== Protein content of CD138+ plasma cells isolated from human multiple myeloma bone marrow (1 to 231 of 3940) ==

CD138 (syndecan-1) is a surface marker of plasma cells, the antibody-secreting cells that expand clonally in multiple myeloma. These cells were isolated from the bone marrow of a patient with newly diagnosed myeloma. The pellet was lysed in trifluoroacetic acid without detergent (the SPEED protocol), digested with trypsin, and measured by data-independent acquisition. The experiment was designed to test sample-preparation repeatability on small cell numbers.

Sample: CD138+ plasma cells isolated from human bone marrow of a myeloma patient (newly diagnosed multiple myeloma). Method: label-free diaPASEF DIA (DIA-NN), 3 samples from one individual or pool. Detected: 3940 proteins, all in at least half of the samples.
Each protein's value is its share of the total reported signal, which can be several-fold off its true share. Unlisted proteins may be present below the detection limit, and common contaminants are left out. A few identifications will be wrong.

1. H4C1, Histone H4  16000 ppm
2. TXNDC5, Thioredoxin domain-containing protein 5  13000 ppm
3. H2AZ1, Histone H2A.Z  10000 ppm
4. H3-3A, Histone H3.3  10000 ppm
5. H3-7, Histone H3-7  9100 ppm
6. H2AC20, Histone H2A type 2-C  9000 ppm
7. H1-4, Histone H1.4  8900 ppm
8. FTL, Ferritin light chain  8000 ppm
9. H2BC12L, Histone H2B type F-S  7800 ppm
10. H2AC6, Histone H2A type 1-C  7500 ppm
11. PRDX4, Peroxiredoxin-4  6700 ppm
12. ACTG1, Actin, cytoplasmic 2  6600 ppm
13. IDH2, Isocitrate dehydrogenase [NADP], mitochondrial  5900 ppm
14. MZB1, Marginal zone B- and B1-cell-specific protein  5600 ppm
15. ALDOA, Fructose-bisphosphate aldolase A  5500 ppm
16. IGHG3, Immunoglobulin heavy constant gamma 3  5500 ppm
17. PPIB, Peptidyl-prolyl cis-trans isomerase B  5000 ppm
18. HSP90B1, Endoplasmin  5000 ppm
19. MIF, Macrophage migration inhibitory factor  4900 ppm
20. EEF1A1, Elongation factor 1-alpha 1  4800 ppm
21. VIM, Vimentin  4700 ppm
22. SUB1, Activated RNA polymerase II transcriptional coactivator p15  4300 ppm
23. IGLC3, Immunoglobulin lambda constant 3  4000 ppm
24. CALR, Calreticulin  4000 ppm
25. PPIA, Peptidyl-prolyl cis-trans isomerase A  4000 ppm
26. TXN, Thioredoxin  3900 ppm
27. HSPA8, Heat shock cognate 71 kDa protein  3900 ppm
28. P4HB, Protein disulfide-isomerase  3800 ppm
29. TPI1, Triosephosphate isomerase  3700 ppm
30. HSPE1, 10 kDa heat shock protein, mitochondrial  3600 ppm
31. YWHAE, 14-3-3 protein epsilon  3600 ppm
32. ATP5F1A, ATP synthase F(1) complex subunit alpha, mitochondrial  3500 ppm
33. LMAN1, Protein ERGIC-53  3400 ppm
34. CANX, Calnexin  3400 ppm
35. H2BC20P, Putative histone H2B type 2-C  3300 ppm
36. LDHB, L-lactate dehydrogenase B chain  3300 ppm
37. GAPDH, Glyceraldehyde-3-phosphate dehydrogenase  3200 ppm
38. PRDX1, Peroxiredoxin-1  3000 ppm
39. ALDH3A2, Aldehyde dehydrogenase family 3 member A2  3000 ppm
40. PGK1, Phosphoglycerate kinase 1  2900 ppm
41. EEF1G, Elongation factor 1-gamma  2800 ppm
42. ATP5F1B, ATP synthase F(1) complex subunit beta, mitochondrial  2800 ppm
43. YWHAZ, 14-3-3 protein zeta/delta  2700 ppm
44. HSPA5, Endoplasmic reticulum chaperone BiP  2700 ppm
45. NME1, Nucleoside diphosphate kinase A  2700 ppm
46. RPS12, Small ribosomal subunit protein eS12  2700 ppm
47. HSPA9, Stress-70 protein, mitochondrial  2600 ppm
48. RPS16, Small ribosomal subunit protein uS9  2600 ppm
49. HNRNPA2B1, Heterogeneous nuclear ribonucleoproteins A2/B1  2500 ppm
50. RPS18, Small ribosomal subunit protein uS13  2500 ppm
51. RPS27A, Ubiquitin-ribosomal protein eS31 fusion protein  2500 ppm
52. RPS10, Small ribosomal subunit protein eS10  2500 ppm
53. SPCS2, Signal peptidase complex subunit 2  2500 ppm
54. RPS3A, Small ribosomal subunit protein eS1  2400 ppm
55. NPM1, Nucleophosmin  2400 ppm
56. TUFM, Elongation factor Tu, mitochondrial  2300 ppm
57. ENO1, Alpha-enolase  2300 ppm
58. CYCS, Cytochrome c  2300 ppm
59. RRBP1, Ribosome-binding protein 1  2300 ppm
60. PRDX2, Peroxiredoxin-2  2300 ppm
61. RPLP2, Large ribosomal subunit protein P2  2300 ppm
62. CYC1, Cytochrome c1, heme protein, mitochondrial  2200 ppm
63. HMGB1, High mobility group protein B1  2200 ppm
64. SSBP1, Single-stranded DNA-binding protein, mitochondrial  2200 ppm
65. RPL5, Large ribosomal subunit protein uL18  2200 ppm
66. GANAB, Neutral alpha-glucosidase AB  2100 ppm
67. YWHAG, 14-3-3 protein gamma  2100 ppm
68. MDH2, Malate dehydrogenase, mitochondrial  2100 ppm
69. PRKCSH, Glucosidase 2 subunit beta  2100 ppm
70. RPS19, Small ribosomal subunit protein eS19  2100 ppm
71. HBD, Hemoglobin subunit delta  2000 ppm
72. HNRNPA1, Heterogeneous nuclear ribonucleoprotein A1  2000 ppm
73. EEF2, Elongation factor 2  2000 ppm
74. HSPD1, 60 kDa heat shock protein, mitochondrial  2000 ppm
75. RPL32, Large ribosomal subunit protein eL32  2000 ppm
76. HNRNPAB, Heterogeneous nuclear ribonucleoprotein A/B  2000 ppm
77. EIF5A, Eukaryotic translation initiation factor 5A-1  2000 ppm
78. RPS21, Small ribosomal subunit protein eS21  2000 ppm
79. SPCS1, Signal peptidase complex subunit 1  2000 ppm
80. RPS11, Small ribosomal subunit protein uS17  1900 ppm
81. ACO2, Aconitate hydratase, mitochondrial  1900 ppm
82. RPL38, Large ribosomal subunit protein eL38  1900 ppm
83. COX6B1, Cytochrome c oxidase subunit 6B1  1900 ppm
84. RPS20, Small ribosomal subunit protein uS10  1900 ppm
85. PDIA6, Protein disulfide-isomerase A6  1800 ppm
86. VDAC1, Non-selective voltage-gated ion channel VDAC1  1800 ppm
87. RPS26, Small ribosomal subunit protein eS26  1800 ppm
88. TUBA1C, Tubulin alpha-1C chain  1800 ppm
89. FTH1, Ferritin heavy chain  1800 ppm
90. ACTA1, Actin, alpha skeletal muscle  1800 ppm
91. SLC25A11, Mitochondrial 2-oxoglutarate/malate carrier protein  1800 ppm
92. ANXA6, Annexin A6  1800 ppm
93. RPL6, Large ribosomal subunit protein eL6  1700 ppm
94. UQCRC2, Cytochrome b-c1 complex subunit 2, mitochondrial  1700 ppm
95. HNRNPD, Heterogeneous nuclear ribonucleoprotein D0  1700 ppm
96. TUBA4A, Tubulin alpha-4A chain  1700 ppm
97. COX7A2, Cytochrome c oxidase subunit 7A2, mitochondrial  1700 ppm
98. TMED10, Transmembrane emp24 domain-containing protein 10  1700 ppm
99. NANS, N-acetylneuraminate-9-phosphate synthase  1700 ppm
100. RPL10A, Large ribosomal subunit protein uL1  1700 ppm
101. TPP1, Tripeptidyl-peptidase 1  1700 ppm
102. TUBB, Tubulin beta chain  1700 ppm
103. HNRNPK, Heterogeneous nuclear ribonucleoprotein K  1700 ppm
104. RPL3, Large ribosomal subunit protein uL3  1600 ppm
105. PRDX3, Thioredoxin-dependent peroxide reductase, mitochondrial  1600 ppm
106. RPL15, Large ribosomal subunit protein eL15  1600 ppm
107. RBMX, RNA-binding motif protein, X chromosome  1600 ppm
108. PFN1, Profilin-1  1600 ppm
109. LGALS1, Galectin-1  1600 ppm
110. FKBP3, Peptidyl-prolyl cis-trans isomerase FKBP3  1600 ppm
111. PDIA4, Protein disulfide-isomerase A4  1600 ppm
112. RPL18, Large ribosomal subunit protein eL18  1600 ppm
113. PTGR3, Prostaglandin reductase 3  1600 ppm
114. RPL7A, Large ribosomal subunit protein eL8  1600 ppm
115. PDIA3, Protein disulfide-isomerase A3  1500 ppm
116. CKAP4, Cytoskeleton-associated protein 4  1500 ppm
117. RPS15A, Small ribosomal subunit protein uS8  1500 ppm
118. MYDGF, Myeloid-derived growth factor  1500 ppm
119. RPS13, Small ribosomal subunit protein uS15  1500 ppm
120. RPN1, Dolichyl-diphosphooligosaccharide--protein glycosyltransferase subunit 1  1500 ppm
121. COX5B, Cytochrome c oxidase subunit 5B, mitochondrial  1500 ppm
122. RHOA, Transforming protein RhoA  1500 ppm
123. SNRPE, Small nuclear ribonucleoprotein E  1500 ppm
124. PGAM1, Phosphoglycerate mutase 1  1500 ppm
125. CTSG, Cathepsin G  1500 ppm
126. RPS27L, Ribosomal protein eS27-like  1400 ppm
127. PSME1, Proteasome activator complex subunit 1  1400 ppm
128. HNRNPC, Heterogeneous nuclear ribonucleoproteins C1/C2  1400 ppm
129. RPL30, Large ribosomal subunit protein eL30  1400 ppm
130. RPL12, Large ribosomal subunit protein uL11  1400 ppm
131. SNU13, NHP2-like protein 1  1400 ppm
132. HSP90AB1, Heat shock protein HSP 90-beta  1400 ppm
133. ATP5MF, ATP synthase F(0) complex subunit f, mitochondrial  1400 ppm
134. TPD52, Tumor protein D52  1400 ppm
135. TKT, Transketolase  1400 ppm
136. HMGN3, High mobility group nucleosome-binding domain-containing protein 3  1400 ppm
137. EEF1D, Elongation factor 1-delta  1400 ppm
138. UQCRH, Cytochrome b-c1 complex subunit 6, mitochondrial  1400 ppm
139. GSTP1, Glutathione S-transferase P  1400 ppm
140. LNPEP, Leucyl-cystinyl aminopeptidase  1400 ppm
141. ANP32A, Acidic leucine-rich nuclear phosphoprotein 32 family member A  1300 ppm
142. ANXA2, Annexin A2  1300 ppm
143. CALU, Calumenin  1300 ppm
144. FBL, rRNA 2'-O-methyltransferase fibrillarin  1300 ppm
145. RPS4X, Small ribosomal subunit protein eS4, X isoform  1300 ppm
146. RPS8, Small ribosomal subunit protein eS8  1300 ppm
147. GUSB, Beta-glucuronidase  1300 ppm
148. ATP5F1C, ATP synthase F(1) complex subunit gamma, mitochondrial  1300 ppm
149. B2M, Beta-2-microglobulin  1300 ppm
150. GSTK1, Glutathione S-transferase kappa 1  1300 ppm
151. DDX31, ATP-dependent DNA helicase DDX31  1300 ppm
152. DPP7, Dipeptidyl peptidase 2  1300 ppm
153. SLC25A6, ADP/ATP translocase 3  1200 ppm
154. LMAN2, Vesicular integral-membrane protein VIP36  1200 ppm
155. H1-0, Histone H1.0  1200 ppm
156. DYNLL1, Dynein light chain 1, cytoplasmic  1200 ppm
157. ARHGDIA, Rho GDP-dissociation inhibitor 1  1200 ppm
158. MDH1, Malate dehydrogenase, cytoplasmic  1200 ppm
159. AHCY, Adenosylhomocysteinase  1200 ppm
160. RPS24, Small ribosomal subunit protein eS24  1200 ppm
161. RPL11, Large ribosomal subunit protein uL5  1200 ppm
162. RPL27A, Large ribosomal subunit protein uL15  1200 ppm
163. RPL23, Large ribosomal subunit protein uL14  1200 ppm
164. DLST, Dihydrolipoyllysine-residue succinyltransferase component of 2-oxoglutarate dehydrogenase complex, mitochondrial  1200 ppm
165. GSTO1, Glutathione S-transferase omega-1  1200 ppm
166. GLRX, Glutaredoxin-1  1100 ppm
167. RPS17, Small ribosomal subunit protein eS17  1100 ppm
168. FKBP2, Peptidyl-prolyl cis-trans isomerase FKBP2  1100 ppm
169. SNRPD3, Small nuclear ribonucleoprotein Sm D3  1100 ppm
170. HLA-A, HLA class I histocompatibility antigen, A alpha chain  1100 ppm
171. TMSB4X, Thymosin beta-4  1100 ppm
172. ERP44, Endoplasmic reticulum resident protein 44  1100 ppm
173. RPLP0, Large ribosomal subunit protein uL10  1100 ppm
174. UQCRFS1, Cytochrome b-c1 complex subunit Rieske, mitochondrial  1100 ppm
175. VDAC2, Non-selective voltage-gated ion channel VDAC2  1100 ppm
176. SOD1, Superoxide dismutase [Cu-Zn]  1100 ppm
177. ALB, Albumin  1100 ppm
178. UQCRC1, Cytochrome b-c1 complex subunit 1, mitochondrial  1100 ppm
179. FKBP11, Peptidyl-prolyl cis-trans isomerase FKBP11  1100 ppm
180. TBL2, Transducin beta-like protein 2  1100 ppm
181. RPL14, Large ribosomal subunit protein eL14  1100 ppm
182. NDUFS8, NADH dehydrogenase [ubiquinone] iron-sulfur protein 8, mitochondrial  1100 ppm
183. HDGF, Hepatoma-derived growth factor  1100 ppm
184. ERP29, Endoplasmic reticulum resident protein 29  1100 ppm
185. GPI, Glucose-6-phosphate isomerase  1100 ppm
186. HNRNPH1, Heterogeneous nuclear ribonucleoprotein H  1100 ppm
187. ATP5PD, ATP synthase peripheral stalk subunit d, mitochondrial  1100 ppm
188. BANF1, Barrier-to-autointegration factor  1000 ppm
189. LMNB2, Lamin-B2  1000 ppm
190. SEC11C, Signal peptidase complex catalytic subunit SEC11C  1000 ppm
191. PSME2, Proteasome activator complex subunit 2  1000 ppm
192. RPS15, Small ribosomal subunit protein uS19  1000 ppm
193. VCP, Transitional endoplasmic reticulum ATPase  1000 ppm
194. TMEM205, Transmembrane protein 205  1000 ppm
195. ACAT1, Acetyl-CoA acetyltransferase, mitochondrial  1000 ppm
196. H1-2, Histone H1.2  1000 ppm
197. SEC62, Translocation protein SEC62  1000 ppm
198. CLTC, Clathrin heavy chain 1  1000 ppm
199. HYOU1, Hypoxia up-regulated protein 1  1000 ppm
200. MYL6, Myosin light polypeptide 6  990 ppm
201. NDUFA5, NADH dehydrogenase [ubiquinone] 1 alpha subcomplex subunit 5  990 ppm
202. PARK7, Parkinson disease protein 7  990 ppm
203. ACOT13, Acyl-coenzyme A thioesterase 13  990 ppm
204. REEP5, Receptor expression-enhancing protein 5  980 ppm
205. RPL4, Large ribosomal subunit protein uL4  980 ppm
206. AKR1A1, Aldo-keto reductase family 1 member A1  980 ppm
207. RPSA, Small ribosomal subunit protein uS2  980 ppm
208. ATP5F1E, ATP synthase F(1) complex subunit epsilon, mitochondrial  970 ppm
209. MSN, Moesin  970 ppm
210. RPL17, Large ribosomal subunit protein uL22  970 ppm
211. SND1, Staphylococcal nuclease domain-containing protein 1  960 ppm
212. RPL22, Large ribosomal subunit protein eL22  960 ppm
213. USO1, General vesicular transport factor p115  950 ppm
214. NCL, Nucleolin  950 ppm
215. ECI1, Enoyl-CoA delta isomerase 1, mitochondrial  950 ppm
216. PSAP, Prosaposin  950 ppm
217. SET, Protein SET  940 ppm
218. RPS7, Small ribosomal subunit protein eS7  940 ppm
219. GLO1, Lactoylglutathione lyase  940 ppm
220. RPL13, Large ribosomal subunit protein eL13  930 ppm
221. RPL35, Large ribosomal subunit protein uL29  930 ppm
222. PARP1, Poly [ADP-ribose] polymerase 1  930 ppm
223. XRCC6, X-ray repair cross-complementing protein 6  920 ppm
224. RPS27, Small ribosomal subunit protein eS27  920 ppm
225. CFL1, Cofilin-1  920 ppm
226. H1-10, Histone H1.10  910 ppm
227. NOP58, Nucleolar protein 58  910 ppm
228. HMGA1, High mobility group protein HMG-I/HMG-Y  910 ppm
229. PTBP1, Polypyrimidine tract-binding protein 1  900 ppm
230. RPL28, Large ribosomal subunit protein eL28  900 ppm
231. LDHA, L-lactate dehydrogenase A chain  890 ppm

Besides histones and glycolytic enzymes, the most abundant proteins include the machinery of a cell built to secrete antibody: the ER chaperones and folding enzymes TXNDC5, PRDX4, HSP90B1 (endoplasmin), CALR, PPIB, P4HB and HSPA5 (BiP), the plasma-cell co-chaperone MZB1, and immunoglobulin gamma heavy and lambda light constant regions. The preparation is not pure plasma cells: neutrophil defensin 1 and hemoglobin chains rank above MZB1 and the immunoglobulin chains, so some abundant proteins probably come from co-isolated neutrophils and red cells. The replicates are technical repeats of one patient's sample, so there is no biological variation.